**LD23630p (Dmel\CG8478) in Drosophila melanogaster [Q961C3]**

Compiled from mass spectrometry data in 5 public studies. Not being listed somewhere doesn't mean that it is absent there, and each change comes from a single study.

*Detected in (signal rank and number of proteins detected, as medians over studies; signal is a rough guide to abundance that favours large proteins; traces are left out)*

- testis; #1000 of 5700 (1 study)
- prepupa; #3700 of 6900 (1 study)

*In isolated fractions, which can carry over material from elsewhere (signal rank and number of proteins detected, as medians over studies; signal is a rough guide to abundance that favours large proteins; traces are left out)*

- Kc167 cells, nucleus; #1000 of 3600 (1 study)

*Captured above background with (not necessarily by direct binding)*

- formaldehyde crosslinked vs non-crosslinked [oligo-dT polyA+ RNA pull-downs from Drosophila S2 cells]: quantified only in FA (n=3)
- hangover-GFP anti-GFP IP vs untagged control anti-GFP IP [nuclear extracts of Drosophila S2 cells]: 2.9-fold (n=3)